Proteome of human urothelial bladder cancer tumoroids grown in soft PEG microniches (1 to 293 of 3816)

Patient-derived urothelial bladder carcinoma cells were grown as 3D tumoroids inside microcavities photopatterned in a soft PEG acrylate hydrogel, then collected and lysed whole for label-free proteomics. The study tunes the stiffness of these synthetic niches to examine how mechanical cues from the surroundings influence tumoroid growth, metabolism and drug response.

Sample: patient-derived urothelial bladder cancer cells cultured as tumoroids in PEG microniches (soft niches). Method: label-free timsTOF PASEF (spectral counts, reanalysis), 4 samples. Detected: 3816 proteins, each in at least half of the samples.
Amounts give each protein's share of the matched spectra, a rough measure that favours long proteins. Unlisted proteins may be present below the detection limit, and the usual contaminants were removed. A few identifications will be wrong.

| gene | name | amount (%) |
| --- | --- | --- |
| PLEC | Plectin | 1 |
| DYNC1H1 | Cytoplasmic dynein 1 heavy chain 1 | 0.6 |
| AHNAK | Neuroblast differentiation-associated protein AHNAK | 0.58 |
| MYH9 | Myosin-9 | 0.57 |
| SPTAN1 | Spectrin alpha chain, non-erythrocytic 1 | 0.41 |
| FLNA | Filamin-A | 0.41 |
| PRKDC | DNA-dependent protein kinase catalytic subunit | 0.41 |
| SPTBN1 | Spectrin beta chain, non-erythrocytic 1 | 0.34 |
| FLNB | Filamin-B | 0.34 |
| ACTN4 | Alpha-actinin-4 | 0.29 |
| CLTC | Clathrin heavy chain 1 | 0.28 |
| MYOF | Myoferlin | 0.27 |
| KRT8 | Keratin, type II cytoskeletal 8 | 0.24 |
| HSP90B1 | Endoplasmin | 0.24 |
| LMNA | Prelamin-A/C | 0.23 |
| FASN | Fatty acid synthase | 0.22 |
| SNRNP200 | U5 small nuclear ribonucleoprotein 200 kDa helicase | 0.22 |
| HSP90AA1 | Heat shock protein HSP 90-alpha | 0.21 |
| HSPA8 | Heat shock cognate 71 kDa protein | 0.21 |
| TPR | Nucleoprotein TPR | 0.21 |
| GCN1 | Stalled ribosome sensor GCN1 | 0.21 |
| PRPF8 | Pre-mRNA-processing-splicing factor 8 | 0.2 |
| HSPA5 | Endoplasmic reticulum chaperone BiP | 0.2 |
| MYH14 | Myosin-14 | 0.2 |
| HSPD1 | 60 kDa heat shock protein, mitochondrial | 0.19 |
| EPPK1 | Epiplakin | 0.19 |
| RRBP1 | Ribosome-binding protein 1 | 0.19 |
| LRPPRC | Leucine-rich PPR motif-containing protein, mitochondrial | 0.19 |
| VCP | Transitional endoplasmic reticulum ATPase | 0.18 |
| EEF2 | Elongation factor 2 | 0.18 |
| MSN | Moesin | 0.18 |
| TLN1 | Talin-1 | 0.18 |
| XRCC6 | X-ray repair cross-complementing protein 6 | 0.18 |
| PDIA4 | Protein disulfide-isomerase A4 | 0.18 |
| DSP | Desmoplakin | 0.18 |
| HNRNPM | Heterogeneous nuclear ribonucleoprotein M | 0.18 |
| PKM | Pyruvate kinase PKM | 0.17 |
| ATP5F1B | ATP synthase F(1) complex subunit beta, mitochondrial | 0.17 |
| EPRS1 | Bifunctional glutamate/proline--tRNA ligase | 0.16 |
| NPEPPS | Puromycin-sensitive aminopeptidase | 0.16 |
| ANXA2 | Annexin A2 | 0.16 |
| G6PD | Glucose-6-phosphate 1-dehydrogenase | 0.16 |
| COPA | Coatomer subunit alpha | 0.15 |
| TKT | Transketolase | 0.15 |
| IQGAP1 | Ras GTPase-activating-like protein IQGAP1 | 0.15 |
| PDIA3 | Protein disulfide-isomerase A3 | 0.15 |
| HSPA9 | Stress-70 protein, mitochondrial | 0.15 |
| KRT19 | Keratin, type I cytoskeletal 19 | 0.15 |
| DHX9 | ATP-dependent RNA helicase A | 0.15 |
| GANAB | Neutral alpha-glucosidase AB | 0.15 |
| RANBP2 | E3 SUMO-protein ligase RanBP2 | 0.14 |
| STIP1 | Stress-induced-phosphoprotein 1 | 0.14 |
| EIF3A | Eukaryotic translation initiation factor 3 subunit A | 0.14 |
| SF3B1 | Splicing factor 3B subunit 1 | 0.14 |
| GAPDH | Glyceraldehyde-3-phosphate dehydrogenase | 0.14 |
| ENO1 | Alpha-enolase | 0.14 |
| ACTN1 | Alpha-actinin-1 | 0.14 |
| KRT7 | Keratin, type II cytoskeletal 7 | 0.14 |
| ACO2 | Aconitate hydratase, mitochondrial | 0.14 |
| KTN1 | Kinectin | 0.14 |
| HDLBP | Vigilin | 0.14 |
| CCT8 | T-complex protein 1 subunit theta | 0.14 |
| IVL | Involucrin | 0.14 |
| LMNB1 | Lamin-B1 | 0.13 |
| KIF5B | Kinesin-1 heavy chain | 0.13 |
| CCT2 | T-complex protein 1 subunit beta | 0.13 |
| HUWE1 | E3 ubiquitin-protein ligase HUWE1 | 0.13 |
| TOP2A | DNA topoisomerase 2-alpha | 0.13 |
| P4HB | Protein disulfide-isomerase | 0.13 |
| ILF3 | Interleukin enhancer-binding factor 3 | 0.13 |
| HSPA4 | Heat shock 70 kDa protein 4 | 0.13 |
| ITGB4 | Integrin beta-4 | 0.13 |
| IMMT | MICOS complex subunit MIC60 | 0.13 |
| CHD4 | Chromodomain-helicase-DNA-binding protein 4 | 0.13 |
| ATP1A1 | Sodium/potassium-transporting ATPase subunit alpha-1 | 0.13 |
| HNRNPA2B1 | Heterogeneous nuclear ribonucleoproteins A2/B1 | 0.13 |
| C3 | Complement C3 | 0.13 |
| CKAP4 | Cytoskeleton-associated protein 4 | 0.13 |
| PYGL | Glycogen phosphorylase, liver form | 0.13 |
| GPI | Glucose-6-phosphate isomerase | 0.12 |
| ACTB | Actin, cytoplasmic 1 | 0.12 |
| STAT1 | Signal transducer and activator of transcription 1-alpha/beta | 0.12 |
| HSPA1A | Heat shock 70 kDa protein 1A | 0.12 |
| CES1 | Liver carboxylesterase 1 | 0.12 |
| ATP2A2 | Sarcoplasmic/endoplasmic reticulum calcium ATPase 2 | 0.12 |
| DDX60 | Probable ATP-dependent RNA helicase DDX60 | 0.12 |
| ACLY | ATP-citrate synthase | 0.12 |
| SND1 | Staphylococcal nuclease domain-containing protein 1 | 0.12 |
| CCT3 | T-complex protein 1 subunit gamma | 0.12 |
| PFKP | ATP-dependent 6-phosphofructokinase, platelet type | 0.12 |
| MTHFD1 | C-1-tetrahydrofolate synthase, cytoplasmic | 0.12 |
| DDX21 | Nucleolar RNA helicase 2 | 0.12 |
| TUBA1C | Tubulin alpha-1C chain | 0.12 |
| CAND1 | Cullin-associated NEDD8-dissociated protein 1 | 0.12 |
| CANX | Calnexin | 0.11 |
| HSP90AB1 | Heat shock protein HSP 90-beta | 0.11 |
| MKI67 | Proliferation marker protein Ki-67 | 0.11 |
| EIF4A1 | Eukaryotic initiation factor 4A-I | 0.11 |
| DPP3 | Dipeptidyl peptidase 3 | 0.11 |
| SFPQ | Splicing factor, proline- and glutamine-rich | 0.11 |
| AKR1C3 | Aldo-keto reductase family 1 member C3 | 0.11 |
| RPN1 | Dolichyl-diphosphooligosaccharide--protein glycosyltransferase subunit 1 | 0.11 |
| HNRNPK | Heterogeneous nuclear ribonucleoprotein K | 0.11 |
| PGK1 | Phosphoglycerate kinase 1 | 0.11 |
| CCT7 | T-complex protein 1 subunit eta | 0.11 |
| PDCD6IP | Programmed cell death 6-interacting protein | 0.11 |
| NAMPT | Nicotinamide phosphoribosyltransferase | 0.11 |
| DDX3X | ATP-dependent RNA helicase DDX3X | 0.11 |
| UBR4 | E3 ubiquitin-protein ligase UBR4 | 0.11 |
| EIF4G1 | Eukaryotic translation initiation factor 4 gamma 1 | 0.11 |
| DHX15 | ATP-dependent RNA helicase DHX15 | 0.11 |
| CSE1L | Exportin-2 | 0.11 |
| VCL | Vinculin | 0.11 |
| CCT5 | T-complex protein 1 subunit epsilon | 0.11 |
| KRT18 | Keratin, type I cytoskeletal 18 | 0.1 |
| XRCC5 | X-ray repair cross-complementing protein 5 | 0.1 |
| TRIM28 | Transcription intermediary factor 1-beta | 0.1 |
| HADHA | Trifunctional enzyme subunit alpha, mitochondrial | 0.1 |
| WDR1 | WD repeat-containing protein 1 | 0.1 |
| DDX5 | Probable ATP-dependent RNA helicase DDX5 | 0.1 |
| EIF3B | Eukaryotic translation initiation factor 3 subunit B | 0.1 |
| HSPH1 | Heat shock protein 105 kDa | 0.1 |
| PSMC1 | 26S proteasome regulatory subunit 4 | 0.1 |
| MATR3 | Matrin-3 | 0.1 |
| NSUN2 | RNA cytosine C(5)-methyltransferase NSUN2 | 0.1 |
| NCL | Nucleolin | 0.1 |
| PABPC1 | Polyadenylate-binding protein 1 | 0.1 |
| PYGB | Glycogen phosphorylase, brain form | 0.099 |
| COPB1 | Coatomer subunit beta | 0.099 |
| UBA1 | Ubiquitin-like modifier-activating enzyme 1 | 0.099 |
| SF3B3 | Splicing factor 3B subunit 3 | 0.099 |
| VARS1 | Valine--tRNA ligase | 0.098 |
| PSMD2 | 26S proteasome non-ATPase regulatory subunit 2 | 0.098 |
| ANXA1 | Annexin A1 | 0.098 |
| NOP56 | Nucleolar protein 56 | 0.098 |
| IARS1 | Isoleucine--tRNA ligase, cytoplasmic | 0.097 |
| MYO6 | Unconventional myosin-VI | 0.097 |
| HADHB | Trifunctional enzyme subunit beta, mitochondrial | 0.097 |
| HYOU1 | Hypoxia up-regulated protein 1 | 0.096 |
| ATP5F1A | ATP synthase F(1) complex subunit alpha, mitochondrial | 0.096 |
| RPS3A | Small ribosomal subunit protein eS1 | 0.095 |
| SSB | Lupus La protein | 0.095 |
| RUVBL2 | RuvB-like 2 | 0.095 |
| SF3B2 | Splicing factor 3B subunit 2 | 0.095 |
| HSD17B4 | Peroxisomal multifunctional enzyme type 2 | 0.094 |
| PLS3 | Plastin-3 | 0.094 |
| DDB1 | DNA damage-binding protein 1 | 0.094 |
| EEA1 | Early endosome antigen 1 | 0.093 |
| TARS1 | Threonine--tRNA ligase 1, cytoplasmic | 0.093 |
| GART | Trifunctional purine biosynthetic protein adenosine-3 | 0.093 |
| GDI2 | Rab GDP dissociation inhibitor beta | 0.093 |
| PITRM1 | Presequence protease, mitochondrial | 0.093 |
| TUBB | Tubulin beta chain | 0.093 |
| EIF4A3 | Eukaryotic initiation factor 4A-III | 0.093 |
| AARS1 | Alanine--tRNA ligase, cytoplasmic | 0.093 |
| TOP1 | DNA topoisomerase 1 | 0.093 |
| PSMD3 | 26S proteasome non-ATPase regulatory subunit 3 | 0.092 |
| EIF3C | Eukaryotic translation initiation factor 3 subunit C | 0.092 |
| ALDOA | Fructose-bisphosphate aldolase A | 0.091 |
| KPNB1 | Importin subunit beta-1 | 0.091 |
| HNRNPR | Heterogeneous nuclear ribonucleoprotein R | 0.091 |
| XPO1 | Exportin-1 | 0.091 |
| SPTBN2 | Spectrin beta chain, non-erythrocytic 2 | 0.091 |
| DARS1 | Aspartate--tRNA ligase, cytoplasmic | 0.091 |
| IDH1 | Isocitrate dehydrogenase [NADP] cytoplasmic | 0.09 |
| MARS1 | Methionine--tRNA ligase, cytoplasmic | 0.09 |
| CTNNA1 | Catenin alpha-1 | 0.09 |
| FKBP4 | Peptidyl-prolyl cis-trans isomerase FKBP4 | 0.089 |
| LARS1 | Leucine--tRNA ligase, cytoplasmic | 0.089 |
| AP1B1 | AP-1 complex subunit beta-1 | 0.089 |
| PARP1 | Poly [ADP-ribose] polymerase 1 | 0.089 |
| PC | Pyruvate carboxylase, mitochondrial | 0.089 |
| MYBBP1A | Myb-binding protein 1A | 0.088 |
| ACSL3 | Fatty acid CoA ligase Acsl3 | 0.088 |
| DSG2 | Desmoglein-2 | 0.088 |
| PSMC2 | 26S proteasome regulatory subunit 7 | 0.088 |
| TXNRD1 | Thioredoxin reductase 1, cytoplasmic | 0.087 |
| QARS1 | Glutamine--tRNA ligase | 0.087 |
| PGD | 6-phosphogluconate dehydrogenase, decarboxylating | 0.086 |
| UPF1 | Regulator of nonsense transcripts 1 | 0.086 |
| EIF5B | Eukaryotic translation initiation factor 5B | 0.086 |
| SMARCA5 | SWI/SNF-related matrix-associated actin-dependent regulator of chromatin subfamily A member 5 | 0.086 |
| HNRNPU | Heterogeneous nuclear ribonucleoprotein U | 0.086 |
| GPD2 | Glycerol-3-phosphate dehydrogenase, mitochondrial | 0.086 |
| NONO | Non-POU domain-containing octamer-binding protein | 0.086 |
| EIF2S2 | Eukaryotic translation initiation factor 2 subunit 2 | 0.086 |
| IMPDH2 | Inosine-5'-monophosphate dehydrogenase 2 | 0.086 |
| ATIC | Bifunctional purine biosynthesis protein ATIC | 0.085 |
| HK1 | Hexokinase-1 | 0.084 |
| COPB2 | Coatomer subunit beta' | 0.084 |
| RPL4 | Large ribosomal subunit protein uL4 | 0.084 |
| EZR | Ezrin | 0.084 |
| PDCD11 | Protein RRP5 homolog | 0.084 |
| RARS1 | Arginine--tRNA ligase, cytoplasmic | 0.084 |
| SLC3A2 | Amino acid transporter heavy chain SLC3A2 | 0.083 |
| UGDH | UDP-glucose 6-dehydrogenase | 0.083 |
| NLRP2 | NACHT, LRR and PYD domains-containing protein 2 | 0.083 |
| PGM2 | Phosphopentomutase | 0.083 |
| HNRNPA1 | Heterogeneous nuclear ribonucleoprotein A1 | 0.083 |
| STAT3 | Signal transducer and activator of transcription 3 | 0.083 |
| PGAM1 | Phosphoglycerate mutase 1 | 0.082 |
| SHMT2 | Serine hydroxymethyltransferase, mitochondrial | 0.082 |
| TUFM | Elongation factor Tu, mitochondrial | 0.082 |
| FUBP1 | Far upstream element-binding protein 1 | 0.082 |
| IDE | Insulin-degrading enzyme | 0.082 |
| LTA4H | Leukotriene A-4 hydrolase | 0.082 |
| USP5 | Ubiquitin carboxyl-terminal hydrolase 5 | 0.082 |
| P4HA1 | Prolyl 4-hydroxylase subunit alpha-1 | 0.082 |
| PGM1 | Phosphoglucomutase-1 | 0.081 |
| MYH10 | Myosin-10 | 0.081 |
| AKR1B10 | Aldo-keto reductase family 1 member B10 | 0.081 |
| RNF213 | E3 ubiquitin-protein ligase RNF213 | 0.08 |
| SYNCRIP | Heterogeneous nuclear ribonucleoprotein Q | 0.08 |
| ARCN1 | Coatomer subunit delta | 0.08 |
| H4C1 | Histone H4 | 0.08 |
| ESYT1 | Extended synaptotagmin-1 | 0.08 |
| MVP | Major vault protein | 0.08 |
| UGGT1 | UDP-glucose:glycoprotein glucosyltransferase 1 | 0.08 |
| RPL3 | Large ribosomal subunit protein uL3 | 0.08 |
| DDX17 | Probable ATP-dependent RNA helicase DDX17 | 0.079 |
| YWHAE | 14-3-3 protein epsilon | 0.079 |
| CAD | Multifunctional protein CAD | 0.079 |
| PDLIM1 | PDZ and LIM domain protein 1 | 0.079 |
| MCM3 | DNA replication licensing factor MCM3 | 0.079 |
| SUPT16H | FACT complex subunit SPT16 | 0.078 |
| PRDX1 | Peroxiredoxin-1 | 0.078 |
| NSF | Vesicle-fusing ATPase | 0.078 |
| ALDH1A3 | Retinaldehyde dehydrogenase 3 | 0.078 |
| AHCY | Adenosylhomocysteinase | 0.078 |
| CASK | Peripheral plasma membrane protein CASK | 0.077 |
| SF3A1 | Splicing factor 3A subunit 1 | 0.077 |
| PSMC3 | 26S proteasome regulatory subunit 6A | 0.077 |
| PREP | Prolyl endopeptidase | 0.077 |
| LMNB2 | Lamin-B2 | 0.077 |
| PSMC5 | 26S proteasome regulatory subunit 8 | 0.077 |
| EIF3L | Eukaryotic translation initiation factor 3 subunit L | 0.077 |
| PTBP1 | Polypyrimidine tract-binding protein 1 | 0.077 |
| CKAP5 | Cytoskeleton-associated protein 5 | 0.077 |
| EMC1 | ER membrane protein complex subunit 1 | 0.076 |
| PSMD1 | 26S proteasome non-ATPase regulatory subunit 1 | 0.076 |
| JUP | Junction plakoglobin | 0.076 |
| PSMD11 | 26S proteasome non-ATPase regulatory subunit 11 | 0.076 |
| PSMC4 | 26S proteasome regulatory subunit 6B | 0.076 |
| LDHA | L-lactate dehydrogenase A chain | 0.076 |
| CAST | Calpastatin | 0.075 |
| LCP1 | Plastin-2 | 0.075 |
| MAP4 | Microtubule-associated protein 4 | 0.075 |
| NUCB1 | Nucleobindin-1 | 0.075 |
| AKR1B1 | Aldo-keto reductase family 1 member B1 | 0.075 |
| CUL2 | Cullin-2 | 0.074 |
| TRAP1 | Heat shock protein 75 kDa, mitochondrial | 0.074 |
| TAGLN2 | Transgelin-2 | 0.074 |
| MCM2 | DNA replication licensing factor MCM2 | 0.074 |
| USP7 | Ubiquitin carboxyl-terminal hydrolase 7 | 0.074 |
| EEF1A2 | Elongation factor 1-alpha 2 | 0.074 |
| RUVBL1 | RuvB-like 1 | 0.074 |
| KHSRP | Far upstream element-binding protein 2 | 0.074 |
| PFKL | ATP-dependent 6-phosphofructokinase, liver type | 0.074 |
| TGM2 | Protein-glutamine gamma-glutamyltransferase 2 | 0.073 |
| SEPTIN9 | Septin-9 | 0.073 |
| GLUD1 | Glutamate dehydrogenase 1, mitochondrial | 0.073 |
| RPS3 | Small ribosomal subunit protein uS3 | 0.073 |
| EIF2S1 | Eukaryotic translation initiation factor 2 subunit 1 | 0.073 |
| NUMA1 | Nuclear mitotic apparatus protein 1 | 0.073 |
| OAT | Ornithine aminotransferase, mitochondrial | 0.073 |
| HNRNPL | Heterogeneous nuclear ribonucleoprotein L | 0.073 |
| S100A9 | Protein S100-A9 | 0.072 |
| NNT | NAD(P) transhydrogenase, mitochondrial | 0.072 |
| DDX1 | ATP-dependent RNA helicase DDX1 | 0.072 |
| NSFL1C | NSFL1 cofactor p47 | 0.072 |
| OGDH | 2-oxoglutarate dehydrogenase complex component E1 | 0.072 |
| NUP155 | Nuclear pore complex protein Nup155 | 0.072 |
| ERMP1 | Endoplasmic reticulum metallopeptidase 1 | 0.072 |
| TMPO | Lamina-associated polypeptide 2, isoform alpha | 0.072 |
| SRRM2 | Serine/arginine repetitive matrix protein 2 | 0.071 |
| EFTUD2 | 116 kDa U5 small nuclear ribonucleoprotein component | 0.071 |
| PRDX6 | Peroxiredoxin-6 | 0.071 |
| MCM7 | DNA replication licensing factor MCM7 | 0.071 |
| TPM4 | Tropomyosin alpha-4 chain | 0.071 |
| ADAR | Double-stranded RNA-specific adenosine deaminase | 0.071 |
| CAP1 | Adenylyl cyclase-associated protein 1 | 0.071 |
| ARPC2 | Actin-related protein 2/3 complex subunit 2 | 0.071 |
| PRKCSH | Glucosidase 2 subunit beta | 0.07 |
| SAMD9 | Sterile alpha motif domain-containing protein 9 | 0.07 |
| CNOT1 | CCR4-NOT transcription complex subunit 1 | 0.07 |
| NPM1 | Nucleophosmin | 0.07 |
| RPL6 | Large ribosomal subunit protein eL6 | 0.07 |
| ZC3HAV1 | Zinc finger CCCH-type antiviral protein 1 | 0.07 |
| CTTN | Src substrate cortactin | 0.07 |
| APMAP | Adipocyte plasma membrane-associated protein | 0.07 |
| XRN2 | 5'-3' exoribonuclease 2 | 0.07 |
| ACTR2 | Actin-related protein 2 | 0.07 |
| CAPN1 | Calpain-1 catalytic subunit | 0.07 |

The most abundant proteins are cytoskeletal and junctional components such as plectin, desmoplakin, spectrins, filamins, myosins and the epithelial keratins 8 and 19, alongside chaperones and splicing factors. Because spectrum counts grow with protein length, very large proteins are favoured in this ranking.